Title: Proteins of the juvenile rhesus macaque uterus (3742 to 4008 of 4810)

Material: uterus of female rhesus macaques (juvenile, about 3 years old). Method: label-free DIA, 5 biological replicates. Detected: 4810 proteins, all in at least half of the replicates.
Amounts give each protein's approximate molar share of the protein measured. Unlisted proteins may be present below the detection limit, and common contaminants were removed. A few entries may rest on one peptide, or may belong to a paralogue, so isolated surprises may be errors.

gene_or_accession	protein_id	description	share (ppm)	found_in
MED9	F7HBC4	Mediator of RNA polymerase II transcription subunit 9	5.1	4/5
SPART	F6YG32	Spartin	5.1	3/5
EGK_00204	G7MGT1	Transmembrane protein 201	5.1	3/5
PCIF1	H9FYB1	mRNA (2'-O-methyladenosine-N(6)-)-methyltransferase	5.1	3/5
UBE2F	A0A1D5QMB4	Ubiquitin conjugating enzyme E2 F (putative)	5.1	4/5
CPT2	F6SJN6	Carnitine O-palmitoyltransferase 2, mitochondrial	5.1	5/5
A0A1D5QCN5	A0A1D5QCN5		5.1	3/5
FAM151B	A0A1D5RGS8	Family with sequence similarity 151 member B	5.1	5/5
ADGRL2	F6X9F0	Adhesion G protein-coupled receptor L2	5.1	4/5
FCHO2	F6Q426	F-BAR domain only protein 2	5.1	4/5
A0A1D5QFQ1	A0A1D5QFQ1		5.1	3/5
USP8	A0A1D5RL67	Ubiquitin carboxyl-terminal hydrolase 8	5.1	5/5
PDCD11	F7EXB8	Protein RRP5 homolog	5.1	4/5
LARP1	F6X9Z9	La ribonucleoprotein 1, translational regulator	5.1	4/5
HDHD3	F7GY57	Haloacid dehalogenase-like hydrolase domain-containing protein 3	5	4/5
F7HJH1	F7HJH1	Ras-interacting protein 1	5	4/5
XRCC1	A0A1D5R1H0	X-ray repair cross complementing 1	5	3/5
GET1	F6RQQ6	Guided entry of tail-anchored proteins factor 1	5	4/5
PPFIA1	A0A1D5Q833	PTPRF interacting protein alpha 1	5	3/5
CYP20A1	F6VHS1	Cytochrome P450 family 20 subfamily A member 1	5	3/5
EGK_12364	G7NQU1	Transducin beta-like protein 3	5	3/5
ABCD3	A0A1D5QNR9	ATP-binding cassette sub-family D member 3	5	5/5
TGFBR3	F7GLX3	Transforming growth factor beta receptor type 3	5	4/5
NRDC	F6SU84	Nardilysin convertase	5	5/5
THNSL1	F7H191	Threonine synthase-like 1	5	4/5
RABGEF1	H9FT35	Rab5 GDP/GTP exchange factor	5	4/5
EGK_01337	G7MDS3	Integrator complex subunit 3	5	3/5
OPLAH	F6XQF8	5-oxoprolinase, ATP-hydrolysing	5	5/5
TMED1	F7GWE0	Transmembrane p24 trafficking protein 1	5	3/5
A0A1D5QM80	A0A1D5QM80		5	3/5
EGK_09442	G7NJK7	Endoplasmic reticulum resident protein 58	5	3/5
F6SXG0	F6SXG0		5	4/5
GTF2F2	H9ERZ5	General transcription factor IIF subunit 2	5	3/5
A0A1D5RL42	A0A1D5RL42		5	5/5
CDKN2AIP	F6V1G3	CDKN2A interacting protein	5	4/5
TBC1D5	G7MJW9	TBC1 domain family member 5	5	5/5
LOC716161	F7GLL9	Protein SCO2 homolog, mitochondrial	5	5/5
USP11	F6TXQ2	ubiquitinyl hydrolase 1	5	4/5
F7H436	F7H436		5	4/5
EBNA1BP2	F7H747	rRNA-processing protein EBP2	4.9	4/5
EGK_01828	G7MF05	Sushi domain-containing protein	4.9	4/5
ARID1A	F7DX53	AT-rich interaction domain 1A	4.9	3/5
EPHB4	A0A1D5R737	Ephrin type-B receptor 4	4.9	5/5
LYST	F7ETS3	Lysosomal-trafficking regulator	4.9	3/5
EGK_05886	G7NBN3	7-dehydrocholesterol reductase	4.9	4/5
STAT6	G7N7E9	Signal transducer and activator of transcription	4.9	4/5
F6ZE75	F6ZE75		4.9	5/5
GULP1	F7FYB5	PTB domain-containing engulfment adapter protein 1	4.9	5/5
CMTR1	F6VQ68	Cap-specific mRNA (nucleoside-2'-O-)-methyltransferase 1	4.9	4/5
VPS37C	F6V5N7	VPS37C subunit of ESCRT-I	4.9	4/5
A0A0H4LDW6	A0A0H4LDW6	Immunglobulin light chain variable region	4.9	3/5
F6UMF0	F6UMF0		4.9	4/5
IQGAP2	F6U5V7	IQ motif containing GTPase activating protein 2	4.9	5/5
ABCG2	I2CY94	Broad substrate specificity ATP-binding cassette transporter ABCG2	4.9	5/5
MRPS26	F6TKV6	Small ribosomal subunit protein mS26	4.9	4/5
UNK	F7GKT1	RING finger protein unkempt homolog	4.9	4/5
FERMT3	F6T960	FERM domain containing kindlin 3	4.9	5/5
A0A1D5QBR3	A0A1D5QBR3		4.9	3/5
F7GK25	F7GK25		4.9	4/5
A0A1D5Q208	A0A1D5Q208		4.9	4/5
RAB43	A0A1D5QH00	Pre-mRNA-splicing factor ISY1 homolog	4.9	4/5
EGK_20633	A0A1D5QWF8	Histone deacetylase	4.9	4/5
GBA1	A0A1D5Q5T7	Glucosylceramidase	4.9	4/5
CRYZL1	H9G2N8	Quinone oxidoreductase-like protein 1	4.9	5/5
YLPM1	G7MYT7	YLP motif-containing protein 1	4.9	3/5
A0A1D5RCN9	A0A1D5RCN9		4.8	3/5
CAPN5	H9EUZ1	Calpain-5	4.8	5/5
HSPA14	F7GYX0	Heat shock 70 kDa protein 14	4.8	3/5
CLASP1	A0A1D5Q126	Cytoplasmic linker associated protein 1	4.8	4/5
NAGLU	H9FHF3	Alpha-N-acetylglucosaminidase	4.8	3/5
BRCC3	A0A1D5QCP2	Lys-63-specific deubiquitinase	4.8	5/5
EGK_04303	G7N627	CAP-Gly domain-containing protein	4.8	5/5
IRF2BP1	F7CH05	Interferon regulatory factor 2-binding protein 1	4.8	4/5
PHAX	H9EUT2	Phosphorylated adapter RNA export protein	4.8	4/5
A0A0H4LDV5	A0A0H4LDV5	Immunglobulin light chain variable region	4.8	5/5
EML3	F7FGQ7	Echinoderm microtubule-associated protein-like 3	4.8	3/5
WARS2	G7MG05	Tryptophan--tRNA ligase, mitochondrial	4.8	4/5
A0A1D5QHP7	A0A1D5QHP7		4.8	5/5
MRPL15	G7MZC9	Large ribosomal subunit protein uL15m	4.8	4/5
CNOT9	G7N8X3	CCR4-NOT transcription complex subunit 9	4.8	5/5
PMPCB	F7F9E1	Mitochondrial-processing peptidase subunit beta	4.8	3/5
EARS2	F6R4X7	Nondiscriminating glutamyl-tRNA synthetase EARS2, mitochondrial	4.8	5/5
COMMD7	F7BFG0	COMM domain containing 7	4.8	4/5
GLUL	F7CAM5	Glutamine synthetase	4.8	5/5
SCYL1	F7E7N6	N-terminal kinase-like protein	4.8	3/5
EGK_11079	G7NNU3	Isochorismatase-like domain-containing protein	4.8	3/5
DFFA	F7HGW2	DNA fragmentation factor subunit alpha	4.8	5/5
A0A1D5RJP1	A0A1D5RJP1		4.8	5/5
POMGNT2	G7MIX1	Protein O-linked-mannose beta-1,4-N-acetylglucosaminyltransferase 2	4.8	3/5
SKIC2	A0A1D5Q9D5	Superkiller complex protein 2	4.8	4/5
RWDD4	A0A1D5QC45	RWD domain containing 4	4.8	3/5
A0A1D5Q9Q0	A0A1D5Q9Q0		4.8	3/5
KIF13A	F7G1S8	Kinesin family member 13A	4.8	5/5
BRD3	F7G2U9	Bromodomain containing 3	4.8	4/5
F7HC82	F7HC82		4.8	3/5
RDH11	F7C225	NADP-retinol dehydrogenase	4.8	3/5
UPK3BL2	G7MNY2	Uroplakin 3B like 2	4.8	3/5
MMS19	A0A1D5QDM6	MMS19 nucleotide excision repair protein	4.8	5/5
EGK_14680	G7MRG1	Mediator of DNA damage checkpoint protein 1	4.8	3/5
CMTM6	F7BRV9	CKLF like MARVEL transmembrane domain containing 6	4.7	5/5
TRPM7	A0A1D5QLT0	Signal peptide peptidase-like 2A	4.7	3/5
A0A1D5QV17	A0A1D5QV17		4.7	4/5
F7CDQ0	F7CDQ0		4.7	5/5
NCAM2	A0A1D5QQE5	Neural cell adhesion molecule 2	4.7	4/5
A0A1D5R1H3	A0A1D5R1H3		4.7	4/5
MX1	A1E2I4	Interferon-induced GTP-binding protein Mx1	4.7	4/5
PRRC2C	F7GKV3	Proline rich coiled-coil 2C	4.7	3/5
SMUG1	F6PUL5	Single-strand selective monofunctional uracil DNA glycosylase	4.7	3/5
STK38	F7D1P8	non-specific serine/threonine protein kinase	4.7	5/5
A0A1D5R071	A0A1D5R071		4.7	4/5
NUP58	F6XZS8	Nucleoporin 58	4.7	3/5
OGA	A0A1D5Q244	Protein O-GlcNAcase	4.7	5/5
EGK_01461	G7ME35	Spectrin alpha chain, erythrocytic 1	4.7	4/5
A0A1D5QF24	A0A1D5QF24		4.7	4/5
KANSL1L	G7N8T6	Long-chain specific acyl-CoA dehydrogenase, mitochondrial	4.7	4/5
A0A1D5QGZ9	A0A1D5QGZ9		4.7	4/5
GTF3C1	F7HDU0	Ral transcription factor IIIC subunit 1	4.7	4/5
MTR	F6T0P5	Methionine synthase	4.7	3/5
ASMTL	H9G169	N-acetylserotonin O-methyltransferase-like protein isoform 1	4.7	5/5
GOSR1	A0A1D5Q2U8	Golgi SNAP receptor complex member 1	4.7	3/5
RAB3GAP2	F7GDQ3	RAB3 GTPase activating non-catalytic protein subunit 2	4.7	4/5
RNF20	F6VU61	E3 ubiquitin protein ligase	4.7	4/5
EGK_19449	G7N1K5	Enoyl-CoA hydratase domain-containing protein 3, mitochondrial	4.7	3/5
ERN1	F6WBI3	Serine/threonine-protein kinase/endoribonuclease IRE1	4.6	4/5
F7HP86	F7HP86	Zinc finger and BTB domain-containing protein 20	4.6	3/5
DIMT1	F6X5A5	rRNA adenine N(6)-methyltransferase	4.6	3/5
MRPL20	F7EZM8	Large ribosomal subunit protein bL20m	4.6	4/5
INTS13	H9FX01	Cell cycle regulator Mat89Bb homolog	4.6	3/5
SRR	F7DQ15	Serine racemase	4.6	4/5
TRAPPC5	G7NN93	Trafficking protein particle complex subunit 5	4.6	4/5
TMLHE	G7NSZ0	Trimethyllysine dioxygenase, mitochondrial	4.6	4/5
SIRT5	F7EZ75	NAD-dependent protein deacylase sirtuin-5, mitochondrial	4.6	4/5
SETD1A	A0A1D5R1K8	[histone H3]-lysine(4) N-methyltransferase	4.6	4/5
AP3S1	F6QF98	AP-3 complex subunit sigma-1	4.6	5/5
TAPBP	F6TWA1	Tapasin	4.6	3/5
F6SE63	F6SE63		4.6	4/5
LRCH1	A0A1D5R546	Leucine rich repeats and calponin homology domain containing 1	4.6	4/5
GPKOW	F7D1Q6	G-patch domain and KOW motifs-containing protein	4.6	3/5
MTX3	A0A1D5RFI6	Metaxin	4.6	4/5
ENPP2	A0A1D5QZW1	Autotaxin	4.6	5/5
INF2	F6W4E9	Inverted formin-2	4.6	4/5
TMBIM6	F7GWD0	Bax inhibitor 1	4.6	3/5
WNK1	A0A1D5Q508	non-specific serine/threonine protein kinase	4.6	5/5
A0A1D5RGK5	A0A1D5RGK5		4.6	4/5
MAMU-DPA	M9V568	MHC class II antigen	4.6	3/5
UBE2Q1	F7CQS7	E2 ubiquitin-conjugating enzyme	4.6	3/5
NELFA	H9FZF2	Negative elongation factor A	4.6	3/5
A0A1D5RGV1	A0A1D5RGV1		4.6	3/5
F6X9Y3	F6X9Y3		4.6	3/5
AKAP9	F6UU45	A-kinase anchoring protein 9	4.6	3/5
ACBD6	A0A1D5QZY3	Acyl-CoA-binding domain-containing protein 6	4.6	5/5
ZPR1	F6WX57	Zinc finger protein ZPR1	4.6	4/5
WAPL	F6ZUH3	Wings apart-like protein homolog	4.5	3/5
ATP6V1C1	F6QMH5	V-type proton ATPase subunit C	4.5	4/5
A0A1D5Q4R3	A0A1D5Q4R3		4.5	3/5
CHORDC1	G7NBF7	Cysteine and histidine-rich domain-containing protein 1	4.5	5/5
ALPL	A0A1D5R5B1	Alkaline phosphatase	4.5	4/5
EXOSC5	F7CTF5	Exosome complex component RRP46	4.5	4/5
BTD	A0A1D5Q9Y5	Biotinidase	4.5	5/5
F7GEI0	F7GEI0		4.5	5/5
F6RD69	F6RD69		4.5	3/5
IL1RAP	F6ZL12	Interleukin-1 receptor accessory protein	4.5	4/5
NFS1	F7CHF9	Cysteine desulfurase	4.5	4/5
MGST1	A0A1D5RL31	Microsomal glutathione S-transferase 1	4.5	5/5
CFAP36	A0A1D5Q1F0	Cilia- and flagella-associated protein 36	4.5	3/5
ADAMTSL1	F7GZH1	ADAMTS-like protein 1	4.5	3/5
A0A1D5RG25	A0A1D5RG25		4.5	3/5
PTPRK	A0A1D5Q8K7	Receptor-type tyrosine-protein phosphatase kappa	4.5	5/5
F7CVX8	F7CVX8		4.5	4/5
GTF2F1	A0A1D5R7P4	Transcription initiation factor IIF subunit alpha	4.5	4/5
A0A1D5Q4K9	A0A1D5Q4K9		4.4	3/5
MED1	A0A1D5QR31	Mediator of RNA polymerase II transcription subunit 1	4.4	3/5
PDK2	F7GTZ6	Protein-serine/threonine kinase	4.4	4/5
CRISP3	F7FY55	Cysteine rich secretory protein 3	4.4	4/5
PRP4K	H9G1E3	Serine/threonine-protein kinase PRP4 homolog	4.4	3/5
MCM3AP	F6ZIW1	Germinal-center associated nuclear protein	4.4	5/5
A0A1D5RKZ4	A0A1D5RKZ4		4.4	3/5
UHRF2	H9ET07	E3 ubiquitin-protein ligase UHRF	4.4	3/5
REPS1	F6XHI9	RALBP1 associated Eps domain containing 1	4.4	4/5
UEVLD	A0A1D5QFP8	UEV and lactate/malate dehyrogenase domains	4.4	5/5
HBS1L	H9EV10	HBS1-like protein	4.4	4/5
EIF2B5	A0A1D5RIQ2	Translation initiation factor eIF2B subunit epsilon	4.4	3/5
CSNK2A2	H9ENR6	Casein kinase II subunit alpha	4.4	5/5
OXR1	F7DKR5	Oxidation resistance protein 1	4.4	4/5
F7HU19	F7HU19	Immunoglobulin kappa variable 4-1	4.4	3/5
MPZL1	H9YWR2	Myelin protein zero like 1	4.4	3/5
SHBG	F6Z7N8	Sex hormone-binding globulin	4.4	5/5
COA1	F6RAG8	Cytochrome c oxidase assembly factor 1	4.4	4/5
POLDIP3	A0A1D5Q073	Polymerase delta-interacting protein 3	4.4	3/5
A0A1D5QJV4	A0A1D5QJV4		4.4	4/5
POLR1B	F7A8R9	Tubulin--tyrosine ligase	4.4	4/5
PTGES3L	F6PQH0	Alanyl-tRNA editing protein Aarsd1	4.4	4/5
PEX19	H9ERK8	Peroxisomal biogenesis factor 19	4.4	3/5
A0A1D5Q3Z4	A0A1D5Q3Z4		4.4	4/5
A0A1D5QPJ6	A0A1D5QPJ6		4.4	3/5
CUL4A	H9G0T8	Cullin-4A	4.4	4/5
STAG2	H9EMR3	Cohesin subunit SA	4.4	3/5
ACSL1	A0A1D5Q1A1	Long-chain-fatty-acid--CoA ligase	4.4	4/5
A0A1D5QRV5	A0A1D5QRV5		4.4	3/5
F6TBM5	F6TBM5		4.4	3/5
PDE12	F6ZR60	2',5'-phosphodiesterase 12	4.4	3/5
A0A1D5Q7P0	A0A1D5Q7P0		4.4	4/5
ADNP	F7H2B6	Activity-dependent neuroprotector homeobox protein	4.4	3/5
DIP2A	F7API0	Disco interacting A	4.4	5/5
PCID2	H9EUI7	PCI domain-containing protein 2	4.3	4/5
RBM26	A0A1D5QV86	RNA-binding protein 26	4.3	3/5
A0A1D5Q845	A0A1D5Q845		4.3	3/5
ATL1	F6X4P5	Atlastin-1	4.3	5/5
MRPS9	F7CGI1	Small ribosomal subunit protein uS9m	4.3	4/5
C14H11orf98	A0A1D5Q1D9	Integrator complex subunit 5	4.3	4/5
CD163	A0A1D5Q5F6	Scavenger receptor cysteine-rich type 1 protein M130	4.3	5/5
XPC	A0A1D5Q7B2	p125	4.3	3/5
HEXIM1	F7BGX2	HEXIM P-TEFb complex subunit 1	4.3	3/5
F6PWV4	F6PWV4		4.3	4/5
F7CDY6	F7CDY6		4.3	3/5
DENND4C	F7HT26	DENN domain containing 4C	4.3	4/5
EXOSC10	F6S2J3	Exosome complex component 10	4.3	3/5
BAZ1B	F7ETW7	Tyrosine-protein kinase BAZ1B	4.3	3/5
EGK_04242	G7N5S1	Serine/threonine-protein kinase TAO3	4.3	5/5
A0A1D5Q0B6	A0A1D5Q0B6		4.3	4/5
NOP10	G7MWK4	H/ACA ribonucleoprotein complex subunit 3	4.3	3/5
CWF19L1	F6X973	CWF19-like protein 1	4.3	3/5
F7HF51	F7HF51		4.3	4/5
F7ESS2	F7ESS2		4.3	5/5
EGK_13993	G7MM09	Immediate early response 3-interacting protein 1	4.3	3/5
SCD5	F6TFW3	Stearoyl-CoA desaturase 5	4.3	4/5
CPSF2	F6YTM3	Cleavage and polyadenylation specificity factor subunit 2	4.3	4/5
A0A1D5R169	A0A1D5R169		4.3	4/5
A0A1D5QZN6	A0A1D5QZN6		4.3	4/5
PPP2R5A	A0A1D5Q6M6	Serine/threonine-protein phosphatase 2A 56 kDa regulatory subunit	4.3	4/5
C1orf69	H9F3M4	Putative transferase CAF17, mitochondrial	4.3	3/5
MAGED2	F7CV69	MAGE family member D2	4.2	4/5
KIAA1217	I0FTG1	Sickle tail protein homolog isoform 1	4.2	4/5
EGK_08824	G7NJ45	Phosphoinositide phospholipase C	4.2	3/5
TBC1D15	A0A1D5QL52	TBC1 domain family member 15	4.2	5/5
DDX47	F7DMZ9	RNA helicase	4.2	4/5
F6QFM9	F6QFM9		4.2	5/5
DPP4	A0A075TEP6	Dipeptidyl peptidase 4	4.2	4/5
F6Z9D7	F6Z9D7		4.2	4/5
SLC44A1	A0A1D5Q3K6	Choline transporter-like protein	4.2	5/5
F7AKV2	F7AKV2		4.2	4/5
EGK_00589	G7MFY5	Ras-related GTP-binding protein	4.2	4/5
EGK_15149	G7MPW1	Probable arginine--tRNA ligase, mitochondrial	4.2	3/5
MINK1	A0A1D5Q0J9	non-specific serine/threonine protein kinase	4.2	3/5
LYSMD2	H9FSH5	LysM and putative peptidoglycan-binding domain-containing protein 2	4.2	3/5
ICMT	F7H607	Protein-S-isoprenylcysteine O-methyltransferase	4.2	3/5
A0A1D5QTV7	A0A1D5QTV7		4.2	3/5
ADIC	A0A3B0INW9	Complement C1q subcomponent subunit A	4.2	4/5
RAB12	I0FPU8	Ras-related protein Rab-12	4.2	3/5
IPO9	H9FBI0	Importin-9	4.2	4/5
SEC24A	F7C397	SEC24 homolog A, COPII coat complex component	4.2	3/5
F7GS25	F7GS25		4.2	3/5
ATG5	F7CGZ3	Autophagy protein 5	4.2	5/5
DOCK6	F7HJN8	Dedicator of cytokinesis 6	4.2	3/5
KIF13B	A0A1D5QZE6	Kinesin family member 13B	4.2	4/5
WASH1	G7NAZ7	WAS protein family homolog 1	4.2	3/5
CBR4	G7MSA6	3-oxoacyl-[acyl-carrier-protein] reductase	4.2	3/5
EGK_14743	G7MRL9	Anaphylatoxin-like domain-containing protein	4.1	3/5
AGA	F6T3R7	N(4)-(Beta-N-acetylglucosaminyl)-L-asparaginase	4.1	3/5
A0A1D5QQY5	A0A1D5QQY5		4.1	3/5
H9Z766	H9Z766		4.1	4/5
APPL2	H9EUV7	DCC-interacting protein 13-beta	4.1	5/5
NOL3	F6UJ43	Nucleolar protein 3	4.1	4/5
PEX5	F6YWE9	Peroxisomal targeting signal 1 receptor	4.1	3/5
COMMD9	A0A1D5QYI2	COMM domain containing 9	4.1	4/5
DPY19L1	A0A1D5Q5I9	Dpy-19 like C-mannosyltransferase 1	4.1	3/5
A0A1D5QCF9	A0A1D5QCF9		4.1	5/5